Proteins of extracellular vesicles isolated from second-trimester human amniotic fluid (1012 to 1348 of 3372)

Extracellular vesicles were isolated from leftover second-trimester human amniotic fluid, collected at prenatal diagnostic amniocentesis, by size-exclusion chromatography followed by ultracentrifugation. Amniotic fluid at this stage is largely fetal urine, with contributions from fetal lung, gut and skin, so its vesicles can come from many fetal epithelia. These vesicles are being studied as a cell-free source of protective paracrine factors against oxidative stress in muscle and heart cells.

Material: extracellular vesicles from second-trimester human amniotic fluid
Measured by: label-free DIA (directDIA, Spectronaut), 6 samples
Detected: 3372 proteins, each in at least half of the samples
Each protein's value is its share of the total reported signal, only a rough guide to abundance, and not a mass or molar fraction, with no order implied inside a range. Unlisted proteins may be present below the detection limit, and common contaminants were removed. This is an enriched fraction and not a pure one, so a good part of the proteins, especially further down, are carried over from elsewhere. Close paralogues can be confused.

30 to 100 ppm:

| gene name | description | annotated in |
| --- | --- | --- |
| ABCE1 | ATP-binding cassette sub-family E member 1 | cytoplasm and mitochondrion |
| ABCG8 | ATP-binding cassette sub-family G member 8 | cell membrane and apical cell membrane |
| ABHD17C | Alpha/beta hydrolase domain-containing protein 17C | recycling endosome membrane and cell projection |
| ACAT2 | Acetyl-CoA acetyltransferase, cytosolic | cytoplasm and cytosol |
| ACP2 | Lysosomal acid phosphatase | lysosome |
| ADAM12 | Disintegrin and metalloproteinase domain-containing protein 12 | cell membrane and secreted |
| ADD3 | Gamma-adducin | cytoplasm and cytoskeleton |
| ADGRG2 | Adhesion G-protein coupled receptor G2 | apical cell membrane |
| AFDN | Afadin | cell junction and adherens junction |
| AHCYL1 | S-adenosylhomocysteine hydrolase-like protein 1 | endoplasmic reticulum and cytoplasm |
| AHSG | Alpha-2-HS-glycoprotein | secreted |
| AKAP7 | A-kinase anchor protein 7 isoforms alpha and beta | lateral cell membrane and apical cell membrane |
| AKR1C1 | Aldo-keto reductase family 1 member C1 | cytoplasm and cytosol |
| ALCAM | CD166 antigen | cell membrane and cell projection |
| ALDOC | Fructose-bisphosphate aldolase C |  |
| AP1B1 | AP-1 complex subunit beta-1 | Golgi and cytoplasmic vesicle |
| AP1M2 | AP-1 complex subunit mu-2 | Golgi and cytoplasmic vesicle |
| APEH | Acylamino-acid-releasing enzyme | cytoplasm |
| APOH | Beta-2-glycoprotein 1 | secreted |
| ARG1 | Arginase-1 | cytoplasm and cytoplasmic granule |
| ATP2B1 | Plasma membrane calcium-transporting ATPase 1 | cell membrane and basolateral cell membrane |
| AZGP1 | Zinc-alpha-2-glycoprotein | secreted |
| B2M | Beta-2-microglobulin | secreted and cell surface |
| B4E1Z4 | Complement C2 |  |
| BBS2 | BBSome complex member BBS2 | cell projection and cilium membrane |
| BMP1 | Bone morphogenetic protein 1 | Golgi and secreted |
| BPGM | Bisphosphoglycerate mutase |  |
| BPIFA1 | BPI fold-containing family A member 1 | secreted |
| BZW1 | eIF5-mimic protein 2 |  |
| C1S | Complement C1s subcomponent | secreted and cell surface |
| C2orf72 | Uncharacterized protein C2orf72 |  |
| C4A | Complement C4-A | secreted and synapse |
| C4BPA | C4b-binding protein alpha chain | secreted |
| C6orf132 | Uncharacterized protein C6orf132 |  |
| C8A | Complement component C8 alpha chain | secreted and target cell membrane |
| C8G | Complement component C8 gamma chain | secreted and target cell membrane |
| CADM1 | Cell adhesion molecule 1 | cell membrane and synapse |
| CAPNS1 | Calpain small subunit 1 | cytoplasm and cell membrane |
| CCNYL1 | Cyclin-Y-like protein 1 | cell membrane |
| CCT4 | T-complex protein 1 subunit delta | cytoplasm and melanosome |
| CCT5 | T-complex protein 1 subunit epsilon | cytoplasm and cytoskeleton |
| CD276 | CD276 antigen | membrane |
| CD2AP | CD2-associated protein | cytoplasm and cytoskeleton |
| CD81 | CD81 antigen | cell membrane and basolateral cell membrane |
| CDH17 | Cadherin-17 | cell membrane |
| CDHR3 | Cadherin-related family member 3 | cell membrane |
| CEACAM6 | Cell adhesion molecule CEACAM6 | cell membrane and apical cell membrane |
| CELSR2 | Cadherin EGF LAG seven-pass G-type receptor 2 | cell membrane |
| CFD | Complement factor D | secreted |
| CHP1 | Calcineurin B homologous protein 1 | nucleus and cytoplasm |
| CHRDL2 | Chordin-like protein 2 | secreted and cytoplasm |
| CHST14 | Carbohydrate sulfotransferase 14 | Golgi |
| CLCA4 | Calcium-activated chloride channel regulator 4 | cell membrane and apical cell membrane |
| CLDN15 | Claudin-15 | cell junction and tight junction |
| CLDND1 | Claudin domain-containing protein 1 |  |
| CNNM3 | Metal transporter CNNM3 | cell membrane |
| COASY | Bifunctional coenzyme A synthase | cytoplasm and mitochondrion |
| COBL | Protein cordon-bleu | cell membrane and cytoplasm |
| COL12A1 | Collagen alpha-1(XII) chain | secreted and extracellular space |
| COL5A1 | Collagen alpha-1(V) chain | secreted and extracellular space |
| COPA | Coatomer subunit alpha | cytoplasm and Golgi |
| CORO1B | Coronin-1B | cytoplasm and cytoskeleton |
| CPD | Carboxypeptidase D | cell membrane |
| CPNE2 | Copine-2 | cytoplasm and nucleus |
| CPPED1 | Serine/threonine-protein phosphatase CPPED1 | cytoplasm |
| CRK | Adapter molecule crk | cytoplasm and cell membrane |
| CRKL | Crk-like protein |  |
| CSNK1D/CSNK1E | Casein kinase I isoform delta | cytoplasm and nucleus |
| CSNK2A1 | Casein kinase II subunit alpha | nucleus |
| CST3 | Cystatin-C | secreted |
| CTRC | Chymotrypsin-C |  |
| CTSB | Cathepsin B | lysosome and melanosome |
| CYB5R3 | NADH-cytochrome b5 reductase 3 | endoplasmic reticulum and mitochondrion |
| CYSRT1 | Cysteine-rich tail protein 1 | cornified envelope |
| DAAM1 | Disheveled-associated activator of morphogenesis 1 | cytoplasm and cytoskeleton |
| DDX3X | RNA helicase |  |
| DIAPH1 | Protein diaphanous homolog 1 | cell membrane and cell projection |
| DIP2A | Disco-interacting protein 2 homolog A | cell membrane and mitochondrion |
| DIP2C | Disco-interacting protein 2 homolog C |  |
| DNAJA4 | DnaJ homolog subfamily A member 4 | membrane |
| DNAJB1 | DnaJ homolog subfamily B member 1 | cytoplasm and nucleus |
| DPYSL2 | Dihydropyrimidinase-related protein 2 | cytoplasm and cytosol |
| DSP | Desmoplakin | cell junction and desmosome |
| DUSP23 | Dual specificity protein phosphatase 23 | cytoplasm and cytosol |
| EFEMP1 | EGF-containing fibulin-like extracellular matrix protein 1 | secreted and extracellular space |
| EFHD2 | EF-hand domain-containing protein D2 | membrane raft |
| EIF4A2 | Eukaryotic initiation factor 4A-II |  |
| ELANE | Neutrophil elastase | cytoplasmic vesicle and phagosome |
| ENPP6 | Glycerophosphocholine cholinephosphodiesterase ENPP6 | cell membrane |
| EPN1 | Epsin-1 | cytoplasm and cell membrane |
| ERBB2 | Receptor tyrosine-protein kinase erbB-2 | cell membrane and cell projection |
| EXOC3 | Exocyst complex component 3 | cytoplasm and perinuclear region |
| FABP3 | Fatty acid-binding protein, heart | cytoplasm |
| FDPS | Farnesyl pyrophosphate synthase | cytoplasm |
| FERMT1 | Fermitin family homolog 1 | cytoplasm and cytoskeleton |
| FGA | Fibrinogen alpha chain | secreted |
| FLRT3 | Leucine-rich repeat transmembrane protein FLRT3 | cell membrane and presynaptic cell membrane |
| FN3KRP | Ketosamine-3-kinase |  |
| FNBP1L | Formin-binding protein 1-like | cytoplasm and cytoskeleton |
| FSCN1 | Fascin | cytoplasm and cytosol |
| FUCA1 | Tissue alpha-L-fucosidase | lysosome |
| FZD2 | Frizzled-2 | membrane and cell membrane |
| GC | Vitamin D-binding protein | secreted |
| GCA | Grancalcin | cytoplasm and cytoplasmic granule membrane |
| GGCT | Gamma-glutamylcyclotransferase |  |
| GLA | Alpha-galactosidase A | lysosome |
| GNG10/DNAJC25 | Guanine nucleotide-binding protein G(I)/G(S)/G(O) subunit gamma-10 | cell membrane |
| GNL1 | Guanine nucleotide-binding protein-like 1 |  |
| GPA33 | Cell surface A33 antigen | membrane |
| GPD1L | Glycerol-3-phosphate dehydrogenase 1-like protein | cytoplasm |
| GSTM1 | Glutathione S-transferase Mu 1 | cytoplasm |
| GSTM3 | Glutathione S-transferase Mu 3 | cytoplasm |
| H2BC20P/H2BC19P | Putative histone H2B type 2-C | nucleus and chromosome |
| HAAO | 3-hydroxyanthranilate 3,4-dioxygenase | cytoplasm and cytosol |
| HADH | Hydroxyacyl-coenzyme A dehydrogenase, mitochondrial | mitochondrion |
| HADHB | Trifunctional enzyme subunit beta, mitochondrial | mitochondrion and endoplasmic reticulum |
| HAPLN1 | Hyaluronan and proteoglycan link protein 1 | secreted and extracellular space |
| HARS1 | Histidine--tRNA ligase, cytoplasmic | cytoplasm |
| HAVCR1 | Hepatitis A virus cellular receptor 1 | cell membrane |
| HBD | Hemoglobin subunit delta |  |
| HLA-A | HLA class I histocompatibility antigen, A alpha chain | cell membrane and endoplasmic reticulum |
| HNRNPA1/HNRNPA1L2 | Heterogeneous nuclear ribonucleoprotein A1 | nucleus and cytoplasm |
| HPGD | 15-hydroxyprostaglandin dehydrogenase [NAD(+)] | cytoplasm |
| HPN | Serine protease hepsin | cell membrane and apical cell membrane |
| HSPA5 | Endoplasmic reticulum chaperone BiP | endoplasmic reticulum and melanosome |
| IFT172 | Intraflagellar transport protein 172 homolog | cell projection and cilium |
| IFT52 | Intraflagellar transport protein 52 homolog | cell projection and cilium |
| IGF1R | Insulin-like growth factor 1 receptor | cell membrane |
| IGHV6-1 | Immunoglobulin heavy variable 6-1 | secreted and cell membrane |
| IGSF8 | Immunoglobulin superfamily member 8 | cell membrane |
| IL6ST | Interleukin-6 receptor subunit beta | cell membrane and secreted |
| INPP5A | Inositol polyphosphate-5-phosphatase A | cell membrane and cell projection |
| IQGAP2 | Ras GTPase-activating-like protein IQGAP2 |  |
| ITFG1 | T-cell immunomodulatory protein | secreted and membrane |
| ITGA3 | Integrin alpha-3 | cell membrane and cell projection |
| KHK | Ketohexokinase |  |
| KLB | Beta-klotho | cell membrane |
| KLC4 | Kinesin light chain 4 | cytoplasm and cytoskeleton |
| KPNB1 | Importin subunit beta-1 | cytoplasm and nucleus |
| KRT18 | Keratin, type I cytoskeletal 18 | nucleus and cytoplasm |
| LAMB3 | Laminin subunit beta-3 | secreted and extracellular space |
| LAMC1 | Laminin subunit gamma-1 | secreted and extracellular space |
| LAMP1 | Lysosome-associated membrane glycoprotein 1 | lysosome and endosome membrane |
| LANCL2 | LanC-like protein 2 | nucleus and cytoplasm |
| LAP3 | Cytosol aminopeptidase | cytoplasm |
| LHFPL2 | LHFPL tetraspan subfamily member 2 protein | membrane |
| LHPP | Phospholysine phosphohistidine inorganic pyrophosphate phosphatase | cytoplasm and nucleus |
| LIMA1 | LIM domain and actin-binding protein 1 | cytoplasm and cell junction |
| LMTK2 | Serine/threonine-protein kinase LMTK2 | membrane |
| LPP | Lipoma-preferred partner | nucleus and cytoplasm |
| LRRC47 | Leucine-rich repeat-containing protein 47 |  |
| LY75 | Lymphocyte antigen 75 | membrane |
| MEAK7 | MTOR-associated protein MEAK7 | membrane and cytoplasm |
| MEGF9 | Multiple epidermal growth factor-like domains protein 9 | membrane |
| MFAP4 | Microfibril-associated glycoprotein 4 | secreted and extracellular space |
| MMP14 | Matrix metalloproteinase-14 | cell membrane and melanosome |
| MMP19 | Matrix metalloproteinase-19 | secreted and extracellular space |
| MMP23B | Matrix metalloproteinase-23 | endoplasmic reticulum and membrane |
| MOB2 | MOB kinase activator 2 | nucleus and cytoplasm |
| MPZL1 | Myelin protein zero-like protein 1 | membrane |
| MPZL2 | Myelin protein zero-like protein 2 | membrane |
| MST1 | Hepatocyte growth factor-like protein | secreted |
| MTM1 | Myotubularin | cytoplasm and cell membrane |
| MYLK | Myosin light chain kinase, smooth muscle | cytoplasm and cell projection |
| MYO5B | Unconventional myosin-Vb | cytoplasm |
| MYOF | Myoferlin | cell membrane and nucleus |
| NAMPT | Nicotinamide phosphoribosyltransferase | nucleus and cytoplasm |
| NAXE | NAD(P)H-hydrate epimerase | mitochondrion and secreted |
| NCK1 | SH2/SH3 adapter protein NCK1 | cytoplasm and endoplasmic reticulum |
| NDRG1 | Protein NDRG1 | cytoplasm and cytosol |
| NDRG2 | Protein NDRG2 | cytoplasm and perinuclear region |
| NEU1 | Sialidase-1 | lysosome and cell membrane |
| NF2 | Merlin | cell projection and filopodium membrane |
| NOG | Noggin | secreted |
| NSF | Vesicle-fusing ATPase | cytoplasm |
| NT5C | 5'(3')-deoxyribonucleotidase, cytosolic type | cytoplasm |
| NUDT16 | U8 snoRNA-decapping enzyme | nucleus and nucleoplasm |
| NUTF2 | Nuclear transport factor 2 | cytoplasm and cytosol |
| ORM2 | Alpha-1-acid glycoprotein 2 | secreted |
| OSTF1 | Osteoclast-stimulating factor 1 | cytoplasm |
| OTOP3 | Proton channel OTOP3 | cell membrane |
| OTUB1 | Ubiquitin thioesterase OTUB1 | cytoplasm |
| OXSR1 | Serine/threonine-protein kinase OSR1 | cytoplasm |
| PABPC1 | Polyadenylate-binding protein 1 | cytoplasm and stress granule |
| PAFAH1B1 | Platelet-activating factor acetylhydrolase IB subunit beta | cytoplasm and cytoskeleton |
| PAFAH1B3 | Platelet-activating factor acetylhydrolase IB subunit alpha1 | cytoplasm |
| PAICS | Bifunctional phosphoribosylaminoimidazole carboxylase/phosphoribosylaminoimidazole succinocarboxamide synthetase |  |
| PAK1 | Serine/threonine-protein kinase PAK 1 | cytoplasm and cell junction |
| PARK7 | Parkinson disease protein 7 | cell membrane and cytoplasm |
| PCBP1 | Poly(rC)-binding protein 1 | nucleus and cytoplasm |
| PCMT1 | Protein-L-isoaspartate(D-aspartate) O-methyltransferase | cytoplasm and cytosol |
| PCOLCE | Procollagen C-endopeptidase enhancer 1 | secreted |
| PCTP | Phosphatidylcholine transfer protein | cytoplasm |
| PDE9A | High affinity cGMP-specific 3',5'-cyclic phosphodiesterase 9A | cell projection and ruffle membrane |
| PDXK | Pyridoxal kinase | cytoplasm and cytosol |
| PFKL | ATP-dependent 6-phosphofructokinase, liver type | cytoplasm |
| PGCKA1 | PDCD10 and GCKIII kinases-associated protein 1 | cell membrane |
| PGLYRP2 | N-acetylmuramoyl-L-alanine amidase | secreted and membrane |
| PGM3 | Phosphoacetylglucosamine mutase |  |
| PHACTR4 | Phosphatase and actin regulator 4 | cytoplasm and cell projection |
| PICALM | Phosphatidylinositol-binding clathrin assembly protein | cell membrane and membrane |
| PITPNA | Phosphatidylinositol transfer protein alpha isoform | cytoplasm and nucleus |
| PKLR | Pyruvate kinase PKLR |  |
| PLA2G7 | Platelet-activating factor acetylhydrolase | secreted and extracellular space |
| PLEKHB2 | Pleckstrin homology domain containing B2 |  |
| PLIN3 | Perilipin-3 | lipid droplet and endosome membrane |
| PLPPR1 | Phospholipid phosphatase-related protein type 1 | cell membrane and cell projection |
| PLXNB2 | Plexin-B2 | cell membrane |
| PMM2 | Phosphomannomutase 2 | cytoplasm |
| POF1B | Protein POF1B | cell junction and tight junction |
| PPCS | Phosphopantothenate--cysteine ligase |  |
| PPIC | Peptidyl-prolyl cis-trans isomerase C | cytoplasm |
| PPP1CB | Serine/threonine-protein phosphatase PP1-beta catalytic subunit | cytoplasm and nucleus |
| PPP1R7 | Protein phosphatase 1 regulatory subunit 7 | nucleus |
| PPP2R5D | Serine/threonine-protein phosphatase 2A 56 kDa regulatory subunit delta isoform | cytoplasm and nucleus |
| PPP3CA | Protein phosphatase 3 catalytic subunit alpha | cytoplasm and cell membrane |
| PRCP | Lysosomal Pro-X carboxypeptidase | lysosome |
| PRKAR1A | cAMP-dependent protein kinase type I-alpha regulatory subunit | cell membrane |
| PRL | Prolactin | secreted |
| PROS1 | Vitamin K-dependent protein S | secreted |
| PSENEN | Gamma-secretase subunit PEN-2 | endoplasmic reticulum and Golgi |
| PSMA4 | Proteasome subunit alpha type-4 | cytoplasm and nucleus |
| PSMA7 | Proteasome subunit alpha type-7 | cytoplasm and nucleus |
| PSME2 | Proteasome activator complex subunit 2 |  |
| PSPH | Phosphoserine phosphatase | cytoplasm and cytosol |
| PTGDS | Prostaglandin-H2 D-isomerase | rough endoplasmic reticulum and nucleus |
| PTPN23 | Tyrosine-protein phosphatase non-receptor type 23 | nucleus and cytoplasm |
| PTPRO | Receptor-type tyrosine-protein phosphatase O | membrane |
| PYCARD | Apoptosis-associated speck-like protein containing a CARD | cytoplasm and inflammasome |
| PYGL | Glycogen phosphorylase, liver form | cytoplasm and cytosol |
| QNG1 | Queuosine 5'-phosphate N-glycosylase/hydrolase |  |
| QPRT | Nicotinate-nucleotide pyrophosphorylase [carboxylating] |  |
| RAB18 | Ras-related protein Rab-18 | endoplasmic reticulum and Golgi |
| RAB1B | Ras-related protein Rab-1B | cytoplasm and membrane |
| RAB23 | Ras-related protein Rab-23 | cell membrane and cytoplasm |
| RAB27A | Ras-related protein Rab-27A | membrane and melanosome |
| RAB9A | Ras-related protein Rab-9A | cell membrane and endoplasmic reticulum |
| RANBP1 | Ran-specific GTPase-activating protein |  |
| RARRES1 | Retinoic acid receptor responder protein 1 | membrane and secreted |
| RARS1 | Arginine--tRNA ligase, cytoplasmic | cytoplasm and cytosol |
| REN | Renin | secreted and membrane |
| RHEB | GTP-binding protein Rheb | endomembrane system and lysosome |
| ROCK2 | Rho-associated protein kinase 2 | cytoplasm and cell membrane |
| RPL10A | Large ribosomal subunit protein uL1 | cytoplasm |
| RPL15 | Large ribosomal subunit protein eL15 | cytoplasm |
| RPL18 | Large ribosomal subunit protein eL18 | cytoplasm and cytosol |
| RPL22 | Large ribosomal subunit protein eL22 | cytoplasm |
| RPL27A | Large ribosomal subunit protein uL15 | cytoplasm |
| RPL7 | Large ribosomal subunit protein uL30 | cytoplasm |
| RPL7A | Large ribosomal subunit protein eL8 | cytoplasm |
| RPL8 | Large ribosomal subunit protein uL2 | cytoplasm |
| RPS13 | Small ribosomal subunit protein uS15 | cytoplasm and nucleus |
| RPS15A | Small ribosomal subunit protein uS8 | cytoplasm and nucleus |
| RPS23 | Small ribosomal subunit protein uS12 | cytoplasm and cytosol |
| RPS25 | Small ribosomal subunit protein eS25 | cytoplasm |
| RPS3A | Small ribosomal subunit protein eS1 | cytoplasm and nucleus |
| RPS6KA3 | Ribosomal protein S6 kinase alpha-3 | nucleus and cytoplasm |
| RPS8 | Small ribosomal subunit protein eS8 | cytoplasm and membrane |
| RUVBL2 | RuvB-like 2 | nucleus and nucleoplasm |
| S100A9 | Protein S100-A9 | secreted and cytoplasm |
| S100P | Protein S100-P | nucleus and cytoplasm |
| SBDS | Ribosome maturation protein SBDS | cytoplasm and nucleus |
| SCAMP2 | Secretory carrier-associated membrane protein 2 | Golgi and recycling endosome membrane |
| SCEL | Sciellin | cytoplasm and membrane |
| SCPEP1 | Retinoid-inducible serine carboxypeptidase | secreted |
| SEC31A | Protein transport protein Sec31A | cytoplasm and cytoplasmic vesicle |
| SEPTIN7 | Septin-7 | cytoplasm and chromosome |
| SEPTIN9 | Septin-9 | cytoplasm and cytoskeleton |
| SERPINE1 | Plasminogen activator inhibitor 1 | secreted |
| SERPINI2 | Serpin I2 | secreted |
| SFTPB | Pulmonary surfactant-associated protein B | secreted and extracellular space |
| SH2D4A | SH2 domain-containing protein 4A | cytoplasm |
| SHANK2 | SH3 and multiple ankyrin repeat domains protein 2 | apical cell membrane and cytoplasm |
| SLC16A2 | Monocarboxylate transporter 8 | cell membrane and apical cell membrane |
| SLC28A1 | Sodium/nucleoside cotransporter 1 | cell membrane and apical cell membrane |
| SLC2A2 | Solute carrier family 2, facilitated glucose transporter member 2 | cell membrane |
| SLC30A10 | Calcium/manganese antiporter SLC30A10 | cell membrane and Golgi |
| SLC34A3 | Sodium-dependent phosphate transport protein 2C | apical cell membrane |
| SLC44A1 | Choline transporter-like protein 1 | cell membrane and mitochondrion |
| SLC5A11 | Sodium/myo-inositol cotransporter 2 | membrane and apical cell membrane |
| SLC6A14 | Sodium- and chloride-dependent neutral and basic amino acid transporter B(0+) | membrane and apical cell membrane |
| SMAD3 | Mothers against decapentaplegic homolog 3 | cytoplasm and nucleus |
| SMAD5 | Mothers against decapentaplegic homolog 5 | cytoplasm and nucleus |
| SNX17 | Sorting nexin-17 | cytoplasm and early endosome |
| SNX2 | Sorting nexin-2 | early endosome membrane and cell projection |
| SNX5 | Sorting nexin-5 | endosome and early endosome |
| SPAST | Spastin | membrane and endoplasmic reticulum |
| SRPX | Sushi repeat-containing protein SRPX | cell surface |
| STAM | Signal transducing adapter molecule 1 | cytoplasm and early endosome membrane |
| STAMBP | STAM-binding protein | nucleus and membrane |
| STARD10 | START domain-containing protein 10 | cell projection and cilium |
| STMN1 | Stathmin | cytoplasm and cytoskeleton |
| SVIP | Small VCP/p97-interacting protein | membrane and smooth endoplasmic reticulum membrane |
| TARS1 | Threonine--tRNA ligase 1, cytoplasmic | cytoplasm |
| TIMP3 | Metalloproteinase inhibitor 3 | secreted and extracellular space |
| TJP3 | Tight junction protein ZO-3 | cell membrane and cell junction |
| TLN1 | Talin-1 | cell projection and ruffle membrane |
| TM9SF2 | Transmembrane 9 superfamily member 2 | endosome membrane and Golgi |
| TM9SF4 | Transmembrane 9 superfamily member 4 | membrane and Golgi |
| TMED10 | Transmembrane emp24 domain-containing protein 10 | endoplasmic reticulum and Golgi |
| TMEM236 | Transmembrane protein 236 | membrane |
| TMEM63A | Mechanosensitive cation channel TMEM63A | lysosome and early endosome membrane |
| TMEM9 | Proton-transporting V-type ATPase complex assembly regulator TMEM9 | lysosome and late endosome membrane |
| TMEM92 | Transmembrane protein 92 | membrane |
| TMOD3 | Tropomodulin-3 | cytoplasm and cytoskeleton |
| TMSB10 | Thymosin beta-10 | cytoplasm and cytoskeleton |
| TNC | Tenascin | secreted and extracellular space |
| TOM1 | Target of Myb1 membrane trafficking protein | cytoplasm and endosome membrane |
| TSPAN3 | Tetraspanin-3 | membrane |
| TSPAN6 | Tetraspanin-6 | membrane |
| TTC38 | Tetratricopeptide repeat protein 38 |  |
| TUBA3C/TUBA3D | Tubulin alpha-3C chain | cytoplasm and cytoskeleton |
| TUBB2A | Tubulin beta-2A chain | cytoplasm and cytoskeleton |
| TXNRD1 | Thioredoxin reductase 1, cytoplasmic | cytoplasm and nucleus |
| TYK2 | Non-receptor tyrosine-protein kinase TYK2 |  |
| UBE2M | NEDD8-conjugating enzyme Ubc12 |  |
| UBL3 | Ubiquitin-like protein 3 | cell membrane |
| UBTD1 | Ubiquitin domain-containing protein 1 |  |
| UBTD2 | Ubiquitin domain-containing protein 2 | cytoplasm |
| UBXN6 | UBX domain-containing protein 6 | cytoplasm and cytosol |
| UFM1 | Ubiquitin-fold modifier 1 | nucleus and cytoplasm |
| ULK3 | Serine/threonine-protein kinase ULK3 | cytoplasm |
| UNC13D | Protein unc-13 homolog D | cytoplasm and membrane |
| UNC93A | Protein unc-93 homolog A | cell membrane |
| UPK3A | Uroplakin-3a | endoplasmic reticulum |
| UPK3B | Uroplakin-3b | cell membrane |
| USP14 | Ubiquitin carboxyl-terminal hydrolase 14 | cytoplasm and cell membrane |
| VAMP2 | Vesicle-associated membrane protein 2 | cytoplasmic vesicle and secretory vesicle |
| VASP | Vasodilator-stimulated phosphoprotein | cytoplasm and cytoskeleton |
| VCL | Vinculin | cell membrane and cell junction |
| VNN1 | Pantetheinase | cell membrane |
| VPS29 | Vacuolar protein sorting-associated protein 29 | cytoplasm and membrane |
| WNT2 | Protein Wnt-2 | secreted and extracellular space |
| WNT5A | Protein Wnt-5a | secreted and extracellular space |
| ZC3HAV1 | Zinc finger CCCH-type antiviral protein 1 | cytoplasm and nucleus |
| ZDHHC2 | Palmitoyltransferase ZDHHC2 | postsynaptic density and postsynaptic recycling endosome membrane |
| ZDHHC20 | Palmitoyltransferase ZDHHC20 | Golgi and cell membrane |